== NDUFS6 – zf-CHCC domain-containing protein, Gallus gallus ==

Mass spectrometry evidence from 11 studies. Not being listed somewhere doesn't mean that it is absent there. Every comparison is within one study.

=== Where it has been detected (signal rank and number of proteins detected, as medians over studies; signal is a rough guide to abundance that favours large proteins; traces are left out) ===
* liver	rank 590 of 3300 (2 studies, 560 to 630)
* breast muscle	rank 650 of 1300 (1 study)
* brain	rank 2000 of 6300 (1 study)
* bursa of Fabricius (Gallus gallus with Reticuloendotheliosis virus)	rank 1900 of 5600 (1 study)
* midbrain	rank 2200 of 5800 (1 study)
* chondrogenic micromass culture	rank 2300 of 5900 (1 study)
* DT40 cells	rank 2300 of 5100 (2 studies, 1700 to 2900)

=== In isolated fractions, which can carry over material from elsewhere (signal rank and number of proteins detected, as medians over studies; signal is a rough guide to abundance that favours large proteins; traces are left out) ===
* pectoralis major muscle, sarcoplasmic reticulum	rank 430 of 1700 (1 study)

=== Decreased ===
* chondrogenic micromass cultures from chicken embryonic limb bud chondroprogenitor cells | day 6 vs day 1 of chondrogenic culture | 10-fold (n=3)

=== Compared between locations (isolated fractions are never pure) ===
* Gallus gallus embryo cells | migrasomes (trypsin) vs cell body | 2.3-fold higher (n=2)